## PAX8 – Paired box 8 in Chlorocebus sabaeus

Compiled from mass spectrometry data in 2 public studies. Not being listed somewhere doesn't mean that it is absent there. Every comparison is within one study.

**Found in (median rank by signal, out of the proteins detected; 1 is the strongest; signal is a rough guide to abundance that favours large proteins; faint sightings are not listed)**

COS-7 cells [no. 3200 of 7900 (1 study)]
Vero E6 cells [no. 3900 of 6100 (1 study)]

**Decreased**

Vero E6 African green monkey kidney cells | SARS-CoV-2 infection (24 h) vs mock | 1.4× (n=3)